**UGA1 (4-aminobutyrate aminotransferase) in Candida albicans**

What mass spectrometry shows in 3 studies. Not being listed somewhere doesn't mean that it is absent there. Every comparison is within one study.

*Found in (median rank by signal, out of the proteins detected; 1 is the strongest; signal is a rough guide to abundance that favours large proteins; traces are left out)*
- cultured cells | rank 740 of 3800 (2 studies, 710 to 760)
- bone marrow-derived macrophages (Mus musculus with Candida albicans) | rank 3400 of 9300 (1 study)

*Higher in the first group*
- YNB-NAG vs YNB minimal medium [Candida albicans SC5314 cells]: 1.8× (n=4)
- Spider medium vs YNB minimal medium [Candida albicans SC5314 cells]: 2.6× (n=4)